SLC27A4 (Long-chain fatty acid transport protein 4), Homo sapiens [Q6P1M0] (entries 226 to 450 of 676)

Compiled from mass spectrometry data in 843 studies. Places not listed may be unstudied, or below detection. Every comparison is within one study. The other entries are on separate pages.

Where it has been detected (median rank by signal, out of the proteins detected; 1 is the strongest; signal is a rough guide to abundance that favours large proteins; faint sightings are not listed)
• HMC3 cells  #2900 of 8100 (2 studies, 1800 to 4100)
• colorectal adenoma  #2300 of 5200 (2 studies, 1900 to 2800)
• SGBS preadipocytes  #1700 of 2600 (1 study)
• lung endothelial cells  #3000 of 8500 (1 study)
• fibroblasts  #2700 of 6800 (5 studies, 2300 to 4300)
• low-grade serous ovarian carcinoma cell lines  #2400 of 5500 (1 study)
• HPAC cells  #2600 of 6100 (1 study)
• T-ALL cells  #2800 of 7500 (1 study)
• TEX cells  #2700 of 6800 (1 study)
• skeletal muscle  #1800 of 2900 (2 studies, 1700 to 1900)
• pancreatic islets  #2500 of 5800 (2 studies, 2200 to 2800)
• HPAF-II cells  #2300 of 4900 (1 study)
• SW480 cells  #2800 of 6900 (7 studies, 2200 to 3600)
• kidney endothelial cells  #3100 of 8500 (1 study)
• Huh7 cells (Homo sapiens with MERS coronavirus)  #2700 of 6900 (1 study)
• pancreatic neuroendocrine neoplasm  #2800 of 7000 (1 study)
• iPSC-derived neurons  #2800 of 6900 (5 studies, 1900 to 2900)
• KURAMOCHI cells  #2400 of 5100 (1 study)
• HAP1 cells  #2800 of 7100 (9 studies, middle half 2400 to 3800)
• astrocytes  #2300 of 4800 (2 studies, 2100 to 2500)
• MDA-MB-231 cells  #2400 of 5100 (25 studies, middle half 2000 to 2600)
• THP-1 macrophages  #2500 of 5500 (6 studies, 1900 to 3200)
• CD8+ T cells  #1800 of 2900 (1 study)
• diffuse intrinsic pontine glioma cells  #1700 of 2600 (1 study)
• dentate gyrus  #2300 of 4900 (1 study)
• HK-2 cells  #2300 of 4600 (2 studies, 1800 to 2800)
• gingival fibroblasts (Homo sapiens with Human alphaherpesvirus 1)  #2400 of 5200 (1 study)
• DLD-1 cells  #3000 of 7800 (4 studies, 2200 to 3800)
• esophageal epithelium  #1700 of 2500 (1 study)
• SNU-423 cells  #2700 of 6600 (1 study)
• cortical organoids  #2400 of 4900 (3 studies, 1600 to 3100)
• HFFF2 cells (Homo sapiens with Human betaherpesvirus 5)  #2800 of 6800 (1 study)
• HD-MB03 cells  #2200 of 4300 (2 studies, 1700 to 2700)
• thoracic aorta  #2800 of 6800 (1 study)
• MDA-MB-231-LM2 cells  #2600 of 5600 (1 study)
• bronchial epithelial cells  #2500 of 5500 (1 study)
• MRC-5 cells  #2600 of 5900 (1 study)
• bronchial epithelial cells (Homo sapiens with Severe acute respiratory syndrome-related coronavirus)  #2500 of 5400 (1 study)
• head and neck squamous cell carcinoma tumor  #3300 of 9200 (1 study)
• MRC-5 cells (Homo sapiens with Simian adenovirus Y25 with Severe acute respiratory syndrome coronavirus 2)  #2700 of 5900 (1 study)
• K562 cells  #2900 of 6900 (15 studies, middle half 2400 to 3600)
• HL-60 cells  #2600 of 5500 (4 studies, 1800 to 2700)
• trophoblast stem cells  #2500 of 5200 (2 studies, 2400 to 2600)
• MIA PaCa-2 cells  #2700 of 6100 (8 studies, middle half 2300 to 3100)
• intermediate monocytes  #2200 of 4100 (1 study)
• CD8+ CAR-T cells  #2800 of 6400 (1 study)
• kidney tubulointerstitium  #2900 of 6800 (1 study)
• A549 cells (Homo sapiens with Severe acute respiratory syndrome coronavirus 2)  #2700 of 6000 (2 studies, 2500 to 2900)
• HCT116 cells  #2800 of 6300 (21 studies, middle half 2700 to 3100)
• hippocampus  #2400 of 4800 (3 studies, 1900 to 2600)
• colon organoids  #3000 of 7500 (1 study)
• brain endothelial cells  #3300 of 8500 (1 study)
• LS174T cells  #2700 of 6000 (1 study)
• UPMD2 cells  #2000 of 3200 (1 study)
• hepatic progenitor cells  #2100 of 3400 (1 study)
• enteroids  #2800 of 6300 (1 study)
• IGROV1 cells  #2500 of 5200 (1 study)
• exocrine pancreas  #2700 of 5800 (2 studies, 2600 to 2800)
• skin fibroblasts  #2500 of 5100 (4 studies, 1600 to 3100)
• left ventricle  #2900 of 6700 (2 studies, 2200 to 3600)
• cardiac microtissue  #2000 of 3300 (1 study)
• embryoid bodies  #3000 of 7200 (1 study)
• SUM159PT cells  #2800 of 6000 (4 studies, 2400 to 3900)
• iPSC-derived cortical neurons  #2600 of 5500 (2 studies, 1000 to 4200)
• LUHMES cells  #2500 of 4700 (2 studies, 1700 to 3200)
• bronchial epithelial cells (Homo sapiens with Severe acute respiratory syndrome coronavirus 2)  #2600 of 5400 (1 study)
• T-REx-293 cells  #3000 of 7100 (2 studies, 2900 to 3100)
• HaCaT cells (Homo sapiens with Human alphaherpesvirus 1)  #2700 of 5800 (1 study)
• HFFF-TERT fibroblasts (Homo sapiens with human cytomegalovirus)  #3100 of 7300 (1 study)
• DAOY cells  #2800 of 5900 (2 studies, 2500 to 3000)
• luminal progenitor cells  #2700 of 5800 (1 study)
• CuFi-5 cells  #2200 of 3700 (1 study)
• CHLA-266 cells  #1900 of 2700 (1 study)
• bone marrow mesenchymal stem cells  #2700 of 5500 (2 studies, 1900 to 3400)
• brain  #2500 of 4700 (5 studies, 1300 to 3300)
• telencephalic organoids  #2800 of 5900 (1 study)
• brain microvascular endothelial cells  #2500 of 4900 (5 studies, 1700 to 2700)
• SK-MEL-2 cells  #2900 of 6600 (1 study)
• dermal fibroblasts  #2700 of 5700 (6 studies, 2100 to 3900)
• SH-SY5Y cells  #3200 of 8000 (10 studies, middle half 3100 to 3600)
• aortic endothelial cells  #2800 of 6100 (2 studies, 2500 to 3200)
• EGI-1 cells  #2800 of 5800 (1 study)
• HFF-1 cells (Homo sapiens with Human betaherpesvirus 5)  #2600 of 5100 (1 study)
• HEK293 Flp-In cells  #3300 of 8400 (1 study)
• microglia  #3100 of 7200 (1 study)
• temporal lobe  #2200 of 3800 (1 study)
• neural stem cells  #3400 of 8400 (2 studies, 2100 to 4600)
• adipocytes  #2200 of 3700 (2 studies, 1600 to 2900)
• differentiated neural progenitor cells  #2800 of 5900 (1 study)
• colorectal tumor  #3300 of 8000 (2 studies, 2400 to 4300)
• iPSC-derived microglia  #3000 of 6700 (2 studies, 3000 to 3100)
• epidermal keratinocytes  #2200 of 3400 (2 studies, 1900 to 2400)
• dermal lymphatic endothelial cells  #2500 of 4600 (1 study)
• prostate cancer cells  #3400 of 8400 (2 studies, 2700 to 4000)
• colorectal cancer organoids  #2900 of 6300 (2 studies, 2500 to 3400)
• fibroblasts (Homo sapiens with human cytomegalovirus)  #3000 of 6600 (1 study)
• EA.hy926 cells  #3300 of 7900 (2 studies, 2300 to 4300)
• H1975 cells  #2000 of 3000 (1 study)
• ES-2 cells  #2600 of 4800 (1 study)
• peripheral blood mononuclear cells  #3000 of 6300 (3 studies, 1800 to 3500)
• NCI-H292 cells  #2900 of 6000 (1 study)
• SW620 cells  #3200 of 7300 (2 studies, 2700 to 3800)
• HMy2.C1R cells  #3300 of 7700 (1 study)
• SKOV3-IP1 cells  #3000 of 6300 (1 study)
• melanoma  #3200 of 7300 (3 studies, 3200 to 3800)
• lung adenocarcinoma cells  #3200 of 7100 (2 studies, 2300 to 4100)
• BT40 cells  #2600 of 4600 (1 study)
• hESC-derived organoids  #3200 of 7200 (1 study)
• A549-ACE2 cells  #2700 of 5100 (3 studies, 2600 to 2900)
• SU.86.86 cells  #3400 of 7900 (1 study)
• pancreatic tumor  #3500 of 8200 (2 studies, 2600 to 4300)
• ARPE-19 cells  #3100 of 6600 (2 studies, 2700 to 3500)
• monocyte-derived mature dendritic cells  #2400 of 3900 (1 study)
• cancer-associated fibroblasts  #3100 of 6700 (2 studies, 3000 to 3300)
• UPMM3 cells  #2200 of 3200 (1 study)
• NCI-H1975 cells  #2800 of 5500 (2 studies, 2100 to 3600)
• TT cells  #3500 of 8100 (1 study)
• pheochromocytoma cells  #2300 of 3600 (1 study)
• U937 cells  #3200 of 6800 (2 studies, 3000 to 3400)
• HFF-1 cells  #3300 of 7200 (2 studies, 2900 to 3700)
• Calu-3 cells  #3400 of 7400 (2 studies, 2000 to 4700)
• iPSC-derived cardiomyocytes  #3600 of 8800 (2 studies, 3300 to 3900)
• carotid atherosclerotic plaque  #2600 of 4400 (1 study)
• craniopharyngioma  #2800 of 5300 (1 study)
• iPSC-derived macrophages  #2900 of 5300 (3 studies, 2100 to 3000)
• bone marrow plasma cells  #2800 of 4900 (2 studies, 1700 to 3800)
• brainstem  #2500 of 4000 (1 study)
• THP-1 cells  #2700 of 4600 (8 studies, middle half 2200 to 3700)
• intestinal organoid monolayers (Homo sapiens with microbial community)  #3200 of 6300 (1 study)
• pancreas  #3100 of 6300 (2 studies, 3000 to 3300)
• COR-L24 cells  #3700 of 8500 (1 study)
• cerebral organoids  #3400 of 7200 (4 studies, 2300 to 5100)
• cancer cell lines  #3200 of 6600 (1 study)
• Jurkat cells  #3500 of 7500 (9 studies, middle half 3000 to 3700)
• myocardium  #3100 of 6000 (1 study)
• A2780 cells  #3200 of 6300 (2 studies, 2600 to 3800)
• adrenal gland  #3400 of 6900 (2 studies, 2800 to 3900)
• Kasumi-1 cells  #3100 of 5900 (1 study)
• HCT-15 cells  #3100 of 5900 (2 studies, 2600 to 3600)
• endothelial cells  #2700 of 4300 (1 study)
• hepatocytes  #2800 of 4800 (4 studies, 2100 to 3200)
• BLM cells  #3600 of 7700 (1 study)
• A375 cells  #3200 of 6000 (10 studies, middle half 2800 to 3400)
• T cells  #2900 of 5100 (3 studies, 2400 to 3000)
• embryonic stem cells  #3500 of 7200 (5 studies, 2500 to 5200)
• skin tumor  #3300 of 6500 (1 study)
• lung tumor  #3200 of 5900 (2 studies, 2600 to 3700)
• A549-ACE2 cells (Homo sapiens with Severe acute respiratory syndrome coronavirus 2)  #2900 of 5200 (3 studies, 2700 to 3000)
• nasal mucosa  #2600 of 4000 (1 study)
• Capan-2 cells  #2900 of 4900 (1 study)
• lymphoma cell lines  #3900 of 9100 (1 study)
• OV81.2 cells  #3500 of 7200 (1 study)
• VCaP cells  #3500 of 7100 (1 study)
• PANC-1 cells  #3700 of 7800 (3 studies, 3300 to 4700)
• fibroblasts (Homo sapiens with Murine respirovirus)  #3600 of 7300 (1 study)
• MV4-11 cells  #3600 of 7400 (3 studies, 3000 to 3600)
• ovarian carcinoma  #2800 of 4400 (1 study)
• leukemic stem/progenitor cells  #3700 of 7800 (1 study)
• HPNE cells  #3000 of 4900 (1 study)
• A549-ACE2 cells (Homo sapiens with Severe acute respiratory syndrome-related coronavirus)  #2900 of 4800 (1 study)
• exocrine pancreas parenchyma  #3200 of 5900 (1 study)
• KMS-34 cells  #2900 of 4700 (1 study)
• osteosarcoma cells  #3500 of 7100 (1 study)
• lung  #3900 of 8800 (3 studies, 3200 to 4700)
• blastocyst  #3200 of 5800 (1 study)
• liver metastasis  #3500 of 7000 (1 study)
• vertebra  #3200 of 5700 (1 study)
• bone marrow mesenchymal stromal cells  #3200 of 5800 (1 study)
• A-498 cells  #3600 of 7400 (1 study)
• HLE-B3 cells  #2900 of 4600 (1 study)
• HEK293A cells  #2800 of 4400 (1 study)
• T2 cells  #2900 of 4700 (1 study)
• OKF6/TERT1 cells  #2800 of 4100 (1 study)
• Huh7 cells (Homo sapiens with SARS coronavirus)  #3400 of 6500 (1 study)
• Merkel cell carcinoma xenograft tumor (Homo sapiens with Mus musculus)  #4400 of 11000 (1 study)
• occipital cortex  #2600 of 3800 (1 study)
• cerebellum  #2700 of 3900 (1 study)
• SK-N-BE(2) cells  #3500 of 6800 (2 studies, 3300 to 3700)
• neurons  #3300 of 5800 (1 study)
• OCI-Ly1 cells  #3800 of 7900 (1 study)
• lung microvascular endothelial cells  #2900 of 4600 (1 study)
• JJN-3 cells  #4000 of 8400 (1 study)
• fibroblasts (Homo sapiens with Human betaherpesvirus 5)  #3600 of 6900 (1 study)
• kidney cortex  #3400 of 6200 (1 study)
• breast  #3700 of 7300 (1 study)
• U1 cells (Homo sapiens with Human immunodeficiency virus 1)  #3500 of 6400 (1 study)
• iPSC-derived midbrain dopaminergic neurons  #3600 of 6800 (2 studies, 2600 to 4600)
• SK-N-BE(2)-C cells  #3000 of 4700 (1 study)
• MOLT-4 cells  #3200 of 5600 (2 studies, 2900 to 3600)
• monocyte-derived mature dendritic cells (Homo sapiens with Human alphaherpesvirus 1)  #2700 of 3900 (1 study)
• pericytes  #3500 of 6500 (1 study)
• liver  #3100 of 5100 (11 studies, middle half 2300 to 3400)
• KG-1 cells  #3400 of 6000 (1 study)
• synovial fibroblasts  #3400 of 6000 (1 study)
• Hep3B2.1-7 cells  #3500 of 6600 (1 study)
• N/TERT keratinocytes  #3000 of 4700 (1 study)
• AML cells  #3400 of 6000 (1 study)
• KBM-7 cells  #3800 of 7500 (1 study)
• SK-MEL-147 cells  #3900 of 8000 (1 study)
• osteoblasts  #3700 of 7100 (1 study)
• mesangial cells  #3600 of 6800 (1 study)
• heart  #2900 of 4300 (2 studies)
• double-positive cells  #3400 of 5800 (1 study)
• Ewing sarcoma xenograft tumors (Homo sapiens with Mus musculus)  #3300 of 5600 (1 study)
• iPSC-derived cardiac cells  #3700 of 6800 (1 study)
• Mono-Mac-6 cells  #3500 of 6000 (1 study)
• Ramos cells  #3700 of 6700 (2 studies, 3300 to 4100)
• OVSAHO cells  #3200 of 5000 (1 study)
• ovarian clear cell carcinoma cells  #3500 of 6100 (1 study)
• LM3 cells  #3300 of 5300 (1 study)
• iPSC-derived cardioids  #3100 of 4600 (1 study)
• peripheral blood leukemia cells  #3400 of 5600 (3 studies, 3400 to 3700)
• EBC-1 cells  #3900 of 7100 (1 study)
• MEG-01 cells  #4000 of 7400 (1 study)
• MM.1S cells  #3400 of 5400 (5 studies, 2200 to 4000)
• SK-N-SH cells (Homo sapiens with Severe acute respiratory syndrome coronavirus 2)  #3200 of 4600 (1 study)
• pancreatic stroma  #3400 of 5300 (1 study)
• cholangiocytes  #4000 of 7500 (1 study)
• giant cell tumor of bone cells  #3900 of 7000 (1 study)
• HBEC3-KT cells  #3200 of 4600 (1 study)
• anterior lens capsule  #3500 of 5500 (1 study)
• induced pluripotent stem cells  #4200 of 7800 (12 studies, middle half 3600 to 4400)
• H460 cells  #3800 of 6500 (1 study)
• pericytes (Homo sapiens with Severe acute respiratory syndrome coronavirus 2)  #3800 of 6500 (1 study)
• intestinal epithelial cell monolayers  #3500 of 5500 (1 study)